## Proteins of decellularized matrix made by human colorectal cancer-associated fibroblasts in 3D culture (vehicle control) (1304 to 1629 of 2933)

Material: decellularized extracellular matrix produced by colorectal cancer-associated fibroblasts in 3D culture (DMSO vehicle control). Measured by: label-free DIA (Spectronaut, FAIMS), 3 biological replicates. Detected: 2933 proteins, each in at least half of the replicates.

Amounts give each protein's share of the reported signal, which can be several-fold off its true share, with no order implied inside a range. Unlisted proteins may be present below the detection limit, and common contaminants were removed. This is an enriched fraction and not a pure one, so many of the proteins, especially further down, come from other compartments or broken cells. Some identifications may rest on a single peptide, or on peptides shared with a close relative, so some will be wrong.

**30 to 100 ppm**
gene_name	protein	usual_location
ACADM	Medium-chain specific acyl-CoA dehydrogenase, mitochondrial	mitochondrion
ADH5	Alcohol dehydrogenase class-3	cytoplasm
AFG2B	ATPase family gene 2 protein homolog B	cytoplasm and cytoskeleton
AFG3L2	Mitochondrial inner membrane m-AAA protease component AFG3L2	mitochondrion
AGAP3	Arf-GAP with GTPase, ANK repeat and PH domain-containing protein 3	cytoplasm
AGK	Acylglycerol kinase, mitochondrial	mitochondrion
AGPAT1	1-acyl-sn-glycerol-3-phosphate acyltransferase alpha	endoplasmic reticulum
ALDH1B1	Aldehyde dehydrogenase X, mitochondrial	mitochondrion
ALDH1L1	Cytosolic 10-formyltetrahydrofolate dehydrogenase	cytoplasm and cytosol
ALG1	Chitobiosyldiphosphodolichol beta-mannosyltransferase	endoplasmic reticulum
ALG3	Dol-P-Man:Man(5)GlcNAc(2)-PP-Dol alpha-1,3-mannosyltransferase	endoplasmic reticulum
ALKBH5	RNA demethylase ALKBH5	nucleus
ANKRD17	Ankyrin repeat domain-containing protein 17	cytoplasm and nucleus
ANLN	Anillin	nucleus and cytoplasm
ANXA5	Annexin A5	
AP2A2	AP-2 complex subunit alpha-2	cell membrane and membrane
AP3M1	AP-3 complex subunit mu-1	Golgi and cytoplasmic vesicle membrane
APOL2	Apolipoprotein L2	cytoplasm
AQR	RNA helicase aquarius	nucleus and nucleoplasm
ARF6	ADP-ribosylation factor 6	cytoplasm and cytosol
ARG1	Arginase-1	cytoplasm and cytoplasmic granule
ARID5B	AT-rich interactive domain-containing protein 5B	nucleus
ATAD1	Outer mitochondrial transmembrane helix translocase	mitochondrion and peroxisome
ATL3	Atlastin-3	endoplasmic reticulum
ATP23	Mitochondrial inner membrane protease ATP23 homolog	
ATP2C1	Calcium-transporting ATPase type 2C member 1	Golgi
ATP5MG	ATP synthase F(0) complex subunit g, mitochondrial	mitochondrion
AZGP1	Zinc-alpha-2-glycoprotein	secreted
BLVRB	Flavin reductase (NADPH)	cytoplasm
BMS1	Ribosome biogenesis protein BMS1 homolog	nucleus and nucleolus
CAMK2G	Calcium/calmodulin-dependent protein kinase type II subunit gamma	sarcoplasmic reticulum membrane
CCAR2	Cell cycle and apoptosis regulator protein 2	nucleus and cytoplasm
CCDC124	Coiled-coil domain-containing protein 124	cytoplasm and cytoskeleton
CCDC59	Thyroid transcription factor 1-associated protein 26	nucleus
CDIPT	CDP-diacylglycerol--inositol 3-phosphatidyltransferase	endoplasmic reticulum and cell membrane
CISD3	CDGSH iron-sulfur domain-containing protein 3, mitochondrial	mitochondrion
CLEC11A	C-type lectin domain family 11 member A	cytoplasm and secreted
CLPTM1	Putative lipid scramblase CLPTM1	membrane
CNOT1	CCR4-NOT transcription complex subunit 1	cytoplasm and p-body
COL21A1	Collagen alpha-1(XXI) chain	secreted and extracellular space
COLGALT1	Procollagen galactosyltransferase 1	endoplasmic reticulum
CORO1B	Coronin-1B	cytoplasm and cytoskeleton
CRYAB	Alpha-crystallin B chain	cytoplasm and nucleus
CSDE1	Cold shock domain-containing protein E1	cytoplasm and stress granule
CSE1L	Exportin-2	cytoplasm and nucleus
CSNK1A1	Casein kinase I isoform alpha	cytoplasm and cytoskeleton
CTNNA1	Catenin alpha-1	cytoplasm and cytoskeleton
CUL4A	Cullin-4A	
CUL7	Cullin-7	cytoplasm and cytoskeleton
DARS2	Aspartate--tRNA ligase, mitochondrial	mitochondrion
DBNL	Drebrin-like protein	cytoplasm and cytoskeleton
DCXR	L-xylulose reductase	membrane
DDX24	ATP-dependent RNA helicase DDX24	cytoplasm and nucleus
DDX52	Probable ATP-dependent RNA helicase DDX52	nucleus and nucleolus
DDX54	ATP-dependent RNA helicase DDX54	nucleus and nucleolus
DHFR2	Dihydrofolate reductase 2, mitochondrial	mitochondrion
DHRS4	Dehydrogenase/reductase SDR family member 4	peroxisome and nucleus
DHRS9	Dehydrogenase/reductase SDR family member 9	microsome membrane and endoplasmic reticulum
DHX29	ATP-dependent RNA helicase DHX29	cytoplasm
DLAT	Dihydrolipoyllysine-residue acetyltransferase component of pyruvate dehydrogenase complex, mitochondrial	mitochondrion
DLD	Dihydrolipoyl dehydrogenase, mitochondrial	mitochondrion and nucleus
DNAJB6	DnaJ homolog subfamily B member 6	cytoplasm and perinuclear region
DNASE1L1	Deoxyribonuclease-1-like 1	endoplasmic reticulum
DOCK7	Dedicator of cytokinesis protein 7	cell projection and axon
DSP	Desmoplakin	cell junction and desmosome
EARS2	Nondiscriminating glutamyl-tRNA synthetase EARS2, mitochondrial	mitochondrion
ECH1	Delta(3,5)-Delta(2,4)-dienoyl-CoA isomerase, mitochondrial	mitochondrion and peroxisome
EHD1	EH domain-containing protein 1	recycling endosome membrane and early endosome membrane
EIF2AK4	eIF-2-alpha kinase GCN2	cytoplasm
EIF2S2	Eukaryotic translation initiation factor 2 subunit 2	cytoplasm and cytosol
EIF3CL/EIF3C	Eukaryotic translation initiation factor 3 subunit C-like protein	cytoplasm
EIF3D	Eukaryotic translation initiation factor 3 subunit D	cytoplasm
EIF3L	Eukaryotic translation initiation factor 3 subunit L	cytoplasm
EIF5A	Eukaryotic translation initiation factor 5A-1	cytoplasm and nucleus
EXOC4	Exocyst complex component 4	midbody and midbody ring
FABP5	Fatty acid-binding protein 5	cytoplasm and nucleus
FAM98A	Protein FAM98A	
FBXL4	F-box/LRR-repeat protein 4	cytoplasm and nucleus
FBXO11	F-box only protein 11	nucleus and chromosome
FEN1	Flap endonuclease 1	nucleus and nucleolus
FILIP1L	Filamin A-interacting protein 1-like	cytoplasm and membrane
FNDC3B	Fibronectin type III domain-containing protein 3B	membrane
FXR2	RNA-binding protein FXR2	cytoplasm and cytoplasmic ribonucleoprotein granule
FYTTD1	UAP56-interacting factor	nucleus and nucleoplasm
GAK	Cyclin-G-associated kinase	cytoplasm and perinuclear region
GALE	UDP-glucose 4-epimerase	
GBF1	Golgi-specific brefeldin A-resistance guanine nucleotide exchange factor 1	Golgi and endoplasmic reticulum
GK	Glycerol kinase	mitochondrion and nucleus
GMDS	GDP-mannose 4,6 dehydratase	
GNA13	Guanine nucleotide-binding protein subunit alpha-13	cell membrane and melanosome
GNAI1	Guanine nucleotide-binding protein G(i) subunit alpha-1	nucleus and cytoplasm
GNL1	Guanine nucleotide-binding protein-like 1	
GOLGA3	Golgin subfamily A member 3	cytoplasm and Golgi
GPAA1	GPI-anchor transamidase component GPAA1	endoplasmic reticulum
GPR89A/GPR89B	Golgi pH regulator A	Golgi
GPX1	Glutathione peroxidase 1	cytoplasm and mitochondrion
H1-10	Histone H1.10	nucleus and chromosome
HLA-C	HLA class I histocompatibility antigen, C alpha chain	cell membrane and endoplasmic reticulum
HM13	Signal peptide peptidase	endoplasmic reticulum and membrane
HSP90AA1	Heat shock protein HSP 90-alpha	nucleus and cytoplasm
HSPA14	Heat shock 70 kDa protein 14	cytoplasm and cytosol
HUWE1	E3 ubiquitin-protein ligase HUWE1	cytoplasm and nucleus
IFIT3	Interferon-induced protein with tetratricopeptide repeats 3	cytoplasm and mitochondrion
ILVBL	2-hydroxyacyl-CoA lyase 2	endoplasmic reticulum
ITGA5	Integrin alpha-5	cell membrane and cell junction
KIF3B	Kinesin-like protein KIF3B	cytoplasm and cytoskeleton
KRT7	Keratin, type II cytoskeletal 7	cytoplasm
LARP1	La-related protein 1	cytoplasm and cytoplasmic granule
LEMD3	Inner nuclear membrane protein Man1	nucleus
LGALS7	Galectin-7	cytoplasm and nucleus
LLGL1	Lethal(2) giant larvae protein homolog 1	early endosome membrane and Golgi
LMAN2	Vesicular integral-membrane protein VIP36	endoplasmic reticulum and Golgi
LPCAT4	Lysophospholipid acyltransferase LPCAT4	endoplasmic reticulum
LSS	Lanosterol synthase	endoplasmic reticulum
LUC7L2	Putative RNA-binding protein Luc7-like 2	nucleus and nucleoplasm
MAP4K4	Mitogen-activated protein kinase kinase kinase kinase 4	cytoplasm
MAPK1	Mitogen-activated protein kinase 1	cytoplasm and cytoskeleton
MCCC1	Methylcrotonoyl-CoA carboxylase subunit alpha, mitochondrial	mitochondrion
MEPCE	7SK snRNA methylphosphate capping enzyme	nucleus
METAP1	Methionine aminopeptidase 1	cytoplasm
MFF	Mitochondrial fission factor	mitochondrion and peroxisome
MMS19	MMS19 nucleotide excision repair protein homolog	nucleus and cytoplasm
MORF4L2	Mortality factor 4-like protein 2	nucleus
MRPL3	Large ribosomal subunit protein uL3m	mitochondrion
MRPL55	Large ribosomal subunit protein mL55	mitochondrion
MRPL57	Large ribosomal subunit protein mL63	mitochondrion
MX1	Interferon-induced GTP-binding protein Mx1	cytoplasm and endoplasmic reticulum
MXRA8	Matrix remodeling-associated protein 8	cell membrane and cell junction
MYO1E	Unconventional myosin-Ie	cytoplasm and cytoskeleton
MYO9A	Unconventional myosin-IXa	membrane and cytoplasm
MYO9B	Unconventional myosin-IXb	cytoplasm and cell cortex
NEMP1	Nuclear envelope integral membrane protein 1	nucleus
NLRX1	NLR family member X1	mitochondrion
NNMT	Nicotinamide N-methyltransferase	cytoplasm
NOC2L	Nucleolar complex protein 2 homolog	nucleus and nucleoplasm
NSDHL	Sterol-4-alpha-carboxylate 3-dehydrogenase, decarboxylating	endoplasmic reticulum and lipid droplet
NSUN5	28S rRNA (cytosine-C(5))-methyltransferase	nucleus and nucleolus
NUDT21	Cleavage and polyadenylation specificity factor subunit 5	nucleus and cytoplasm
NUP205	Nuclear pore complex protein Nup205	nucleus and nuclear pore complex
OAS2	2'-5'-oligoadenylate synthase 2	cytoplasm and perinuclear region
OLFML3	Olfactomedin-like protein 3	secreted
OTUB1	Ubiquitin thioesterase OTUB1	cytoplasm
PABPC4	Polyadenylate-binding protein 4	cytoplasm
PARP14	Protein mono-ADP-ribosyltransferase PARP14	nucleus and cytoplasm
PCNA	Proliferating cell nuclear antigen	nucleus
PDLIM1	PDZ and LIM domain protein 1	cytoplasm and cytoskeleton
PELP1	Proline-, glutamic acid- and leucine-rich protein 1	nucleus and nucleolus
PEX11B	Peroxisomal membrane protein 11B	peroxisome
PGM3	Phosphoacetylglucosamine mutase	
PHF3	PHD finger protein 3	
PI4K2A	Phosphatidylinositol 4-kinase type 2-alpha	Golgi and membrane raft
PKN1	Serine/threonine-protein kinase N1	cytoplasm and nucleus
PLEKHA4	Pleckstrin homology domain-containing family A member 4	cytoplasm and membrane
PLGRKT	Plasminogen receptor (KT)	cell membrane
PLPP1	Phospholipid phosphatase 1	cell membrane and apical cell membrane
PNN	Pinin	nucleus and cell junction
PODN	Podocan	secreted and extracellular space
PODNL1	Podocan-like protein 1	secreted and extracellular space
POLR1E	DNA-directed RNA polymerase I subunit RPA49	nucleus and nucleolus
POLR2E	DNA-directed RNA polymerases I, II, and III subunit RPABC1	nucleus and nucleolus
PPIB	Peptidyl-prolyl cis-trans isomerase B	virion and endoplasmic reticulum
PPP1CB	Serine/threonine-protein phosphatase PP1-beta catalytic subunit	cytoplasm and nucleus
PPP1R12A	Protein phosphatase 1 regulatory subunit 12A	cytoplasm and cytoskeleton
PPP2R2A	Serine/threonine-protein phosphatase 2A 55 kDa regulatory subunit B alpha isoform	
PRDX2	Peroxiredoxin-2	cytoplasm
PRKAR1A	cAMP-dependent protein kinase type I-alpha regulatory subunit	cell membrane
PRMT1	Protein arginine N-methyltransferase 1	nucleus and nucleoplasm
PRMT5	Protein arginine N-methyltransferase 5	cytoplasm and nucleus
PRPF3	U4/U6 small nuclear ribonucleoprotein Prp3	nucleus
PRR14	Proline-rich protein 14	chromosome and nucleus
PSMA4	Proteasome subunit alpha type-4	cytoplasm and nucleus
PSMC6	26S proteasome regulatory subunit 10B	cytoplasm and nucleus
PSMD12	26S proteasome non-ATPase regulatory subunit 12	
PSMD5	26S proteasome non-ATPase regulatory subunit 5	
PSMD6	26S proteasome non-ATPase regulatory subunit 6	
PTBP1	Polypyrimidine tract-binding protein 1	nucleus
PTPMT1	Phosphatidylglycerophosphatase and protein-tyrosine phosphatase 1	mitochondrion
PTPN14	Tyrosine-protein phosphatase non-receptor type 14	cytoplasm and cytoskeleton
PYGB	Glycogen phosphorylase, brain form	
PYROXD2	Pyridine nucleotide-disulfide oxidoreductase domain-containing protein 2	mitochondrion
RAB21	Ras-related protein Rab-21	endoplasmic reticulum and Golgi
RAB8A	Ras-related protein Rab-8A	cell membrane and Golgi
RAD50	DNA repair protein RAD50	nucleus and chromosome
RAF1	RAF proto-oncogene serine/threonine-protein kinase	cytoplasm and cell membrane
RBBP6	E3 ubiquitin-protein ligase RBBP6	nucleus and nucleolus
RBBP7	Histone-binding protein RBBP7	nucleus
RBM3	RNA-binding protein 3	nucleus and cytoplasm
RBM7	RNA-binding protein 7	nucleus and nucleoplasm
RBMXL1	RNA binding motif protein, X-linked-like-1	nucleus
RCL1	RNA 3'-terminal phosphate cyclase-like protein	nucleus and nucleolus
RETSAT	All-trans-retinol 13,14-reductase	endoplasmic reticulum
RFC4	Replication factor C subunit 4	nucleus
RFT1	Man(5)GlcNAc(2)-PP-dolichol translocation protein RFT1	endoplasmic reticulum
RHOT2	Mitochondrial Rho GTPase 2	mitochondrion
RIN1	Ras and Rab interactor 1	cytoplasm and membrane
RPL29	Large ribosomal subunit protein eL29	cytoplasm
RPL39/RPL39P5	Large ribosomal subunit protein eL39	cytoplasm
RPS19BP1	Active regulator of SIRT1	nucleus and nucleolus
RPS6KB2	Ribosomal protein S6 kinase beta-2	cytoplasm and nucleus
RRAS	Ras-related protein R-Ras	cell membrane
RTN4	Reticulon-4	endoplasmic reticulum and cell membrane
S100A11	Protein S100-A11	cytoplasm and nucleus
SAMD8	Sphingomyelin synthase-related protein 1	endoplasmic reticulum
SAMD9L	Sterile alpha motif domain-containing protein 9-like	early endosome and mitochondrion
SARS1	Serine--tRNA ligase, cytoplasmic	cytoplasm and nucleus
SBF1	Myotubularin-related protein 5	cytoplasm and perinuclear region
SCYL1	N-terminal kinase-like protein	cytoplasm and cytoskeleton
SEC13	Protein SEC13 homolog	cytoplasmic vesicle and copii-coated vesicle membrane
SEC23IP	SEC23-interacting protein	cytoplasmic vesicle and copii-coated vesicle membrane
SEC63	Translocation protein SEC63 homolog	endoplasmic reticulum
SEPTIN7	Septin-7	cytoplasm and chromosome
SERBP1	SERPINE1 mRNA-binding protein 1	cytoplasm and nucleus
SERPINE1	Plasminogen activator inhibitor 1	secreted
SF3B2	Splicing factor 3B subunit 2	nucleus
SKIC2	Superkiller complex protein 2	nucleus and cytoplasm
SKIC3	Superkiller complex protein 3	cytoplasm and nucleus
SLAIN2	SLAIN motif-containing protein 2	cytoplasm and cytoskeleton
SLC25A19	Mitochondrial thiamine pyrophosphate carrier	mitochondrion
SLC25A20	Mitochondrial carnitine/acylcarnitine carrier protein	mitochondrion
SLC30A7	Zinc transporter 7	Golgi and cytoplasmic vesicle
SLC67A1	Solute carrier family 67 member A1	apical cell membrane
SLX9	Ribosome biogenesis protein SLX9 homolog	nucleus and nucleolus
SMC1A	Structural maintenance of chromosomes protein 1A	nucleus and chromosome
SNU13	NHP2-like protein 1	nucleus and nucleolus
SNX2	Sorting nexin-2	early endosome membrane and cell projection
SNX3	Sorting nexin-3	early endosome and cytoplasmic vesicle
SOD3	Extracellular superoxide dismutase [Cu-Zn]	secreted and extracellular space
SPR	Sepiapterin reductase	cytoplasm
SPTAN1	Spectrin alpha chain, non-erythrocytic 1	cytoplasm and cytoskeleton
SRBD1	S1 RNA-binding domain-containing protein 1	
SRPRB	Signal recognition particle receptor subunit beta	endoplasmic reticulum
SRPX2	Sushi repeat-containing protein SRPX2	secreted and cytoplasm
SUGP2	SURP and G-patch domain-containing protein 2	nucleus
SYNE1	Nesprin-1	nucleus and cytoplasm
TALDO1	Transaldolase	nucleus and cytoplasm
TARS2	Threonine--tRNA ligase, mitochondrial	mitochondrion
TBL3	Transducin beta-like protein 3	nucleus and nucleolus
TCAF1	TRPM8 channel-associated factor 1	cell membrane
TCF20	Transcription factor 20	nucleus
TERF2	Telomeric repeat-binding factor 2	nucleus and chromosome
TFAM	Transcription factor A, mitochondrial	mitochondrion
TFB1M	Dimethyladenosine transferase 1, mitochondrial	mitochondrion
TIA1	Cytotoxic granule associated RNA binding protein TIA1	nucleus and cytoplasm
TIMP1	Metalloproteinase inhibitor 1	secreted
TM9SF4	Transmembrane 9 superfamily member 4	membrane and Golgi
TMEM167A	Protein kish-A	Golgi
TMEM205	Transmembrane protein 205	membrane
TMEM30A	Cell cycle control protein 50A	membrane and cell membrane
TMPO	Lamina-associated polypeptide 2, isoforms beta/gamma	nucleus and cytoplasm
TNRC6A	Trinucleotide repeat-containing gene 6A protein	cytoplasm and p-body
TNS1	Tensin-1	cell surface and cell junction
TNS2	Tensin-2	cell junction and focal adhesion
TP53RK	EKC/KEOPS complex subunit TP53RK	cytoplasm and nucleus
TPM3	Tropomyosin alpha-3 chain	cytoplasm and cytoskeleton
TRAPPC5	Trafficking protein particle complex subunit 5	Golgi and endoplasmic reticulum
TRIM56	E3 ubiquitin-protein ligase TRIM56	cytoplasm
TRPA1	Transient receptor potential cation channel subfamily A member 1	cell membrane
TSFM	Elongation factor Ts, mitochondrial	mitochondrion
TSR1	Pre-rRNA-processing protein TSR1 homolog	nucleus and nucleolus
TUBA4A	Tubulin alpha-4A chain	cytoplasm and cytoskeleton
TUBG1	Tubulin gamma-1 chain	cytoplasm and cytoskeleton
UBAP2L	Ubiquitin-associated protein 2-like	nucleus and chromosome
USP10	Ubiquitin carboxyl-terminal hydrolase 10	cytoplasm and nucleus
UTP14A	U3 small nucleolar RNA-associated protein 14 homolog A	nucleus and nucleolus
UXS1	UDP-glucuronic acid decarboxylase 1	Golgi
WASHC5	WASH complex subunit 5	cytoplasm and cytosol
WDR37	WD repeat-containing protein 37	cytoplasm and nucleus
WDR77	Methylosome protein WDR77	nucleus and cytoplasm
WFS1	Wolframin	endoplasmic reticulum and cytoplasmic vesicle
WLS	Protein wntless homolog	Golgi and cytoplasmic vesicle membrane
ZMPSTE24	CAAX prenyl protease 1 homolog	endoplasmic reticulum and nucleus
ZNF22	Zinc finger protein 22	nucleus
ZNF512B	Zinc finger protein 512B	nucleus

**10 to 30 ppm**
symbol	name	usual_location
ABCG2	Broad substrate specificity ATP-binding cassette transporter ABCG2	cell membrane and apical cell membrane
AKR1B10	Aldo-keto reductase family 1 member B10	lysosome and secreted
BTN3A3	Butyrophilin subfamily 3 member A3	cell membrane
CARD19	Caspase recruitment domain-containing protein 19	nucleus and endoplasmic reticulum
CDC42BPA	Serine/threonine-protein kinase MRCK alpha	cytoplasm and cell projection
CEP85	Centrosomal protein of 85 kDa	cytoplasm and cytoskeleton
CHCHD2P9/CHCHD2	Putative coiled-coil-helix-coiled-coil-helix domain-containing protein CHCHD2P9, mitochondrial	mitochondrion
CHST14	Carbohydrate sulfotransferase 14	Golgi
CLU	Clusterin	secreted and cytoplasm
CRISPLD1	Cysteine-rich secretory protein LCCL domain-containing 1	secreted
CSTF1	Cleavage stimulation factor subunit 1	nucleus
DDX46	Probable ATP-dependent RNA helicase DDX46	nucleus and cajal body
DDX49	Probable ATP-dependent RNA helicase DDX49	nucleus and nucleolus
DTX3L	E3 ubiquitin-protein ligase DTX3L	cytoplasm and nucleus
EDC4	Enhancer of mRNA-decapping protein 4	cytoplasm and p-body
ERMP1	Endoplasmic reticulum metallopeptidase 1	endoplasmic reticulum
FIBIN	Fin bud initiation factor homolog	secreted and Golgi
G3BP2	Ras GTPase-activating protein-binding protein 2	cytoplasm and stress granule
HMCN1	Hemicentin-1	secreted and extracellular space
HMGA2	High mobility group protein HMGI-C	nucleus
HNRNPAB	Heterogeneous nuclear ribonucleoprotein A/B	nucleus and cytoplasm
KCNMA1	Calcium-activated potassium channel subunit alpha-1	cell membrane
KIF14	Kinesin-like protein KIF14	nucleus and cytoplasm
MIF	Macrophage migration inhibitory factor	secreted and cytoplasm
MMTAG2	Multiple myeloma tumor-associated protein 2	
MTHFD1L	Monofunctional C1-tetrahydrofolate synthase, mitochondrial	mitochondrion
MYH11	Myosin-11	melanosome
NCOR2	Nuclear receptor corepressor 2	nucleus
NDUFB9	NADH dehydrogenase [ubiquinone] 1 beta subcomplex subunit 9	mitochondrion
NRM	Nurim	nucleus
PELO	Protein pelota homolog	cytoplasm
PEX6	Peroxisomal ATPase PEX6	cytoplasm and cytosol
PPFIBP1	Liprin-beta-1	cytoplasm and cell cortex
PRDX6	Peroxiredoxin-6	cytoplasm and lysosome
PRKCI	Protein kinase C iota type	cytoplasm and membrane
PSRC1	Proline/serine-rich coiled-coil protein 1	cytoplasm and cytoskeleton
PUM3	Pumilio homolog 3	nucleus and nucleolus
PYCR1	Pyrroline-5-carboxylate reductase 1, mitochondrial	mitochondrion
RAB23	Ras-related protein Rab-23	cell membrane and cytoplasm
RHOC	Rho-related GTP-binding protein RhoC	cell membrane and cleavage furrow
RNASE4	Ribonuclease 4	secreted
SACM1L	Phosphatidylinositol-3-phosphatase SAC1	endoplasmic reticulum and Golgi
SAP130	Histone deacetylase complex subunit SAP130	nucleus
SCRIB	Protein scribble homolog	cell membrane and cell junction
SEC22B	Vesicle-trafficking protein SEC22b	endoplasmic reticulum and Golgi
SH2D5	SH2 domain-containing protein 5	postsynaptic density
SLC2A1	Solute carrier family 2, facilitated glucose transporter member 1	cell membrane and melanosome
TMEM245	Transmembrane protein 245	membrane
TOMM70	Mitochondrial import receptor subunit TOM70	mitochondrion
TTLL12	Tubulin--tyrosine ligase-like protein 12	cytoplasm and midbody
UBE2M	NEDD8-conjugating enzyme Ubc12	
USP7	Ubiquitin carboxyl-terminal hydrolase 7	nucleus and cytoplasm
UTP15	U3 small nucleolar RNA-associated protein 15 homolog	nucleus and nucleolus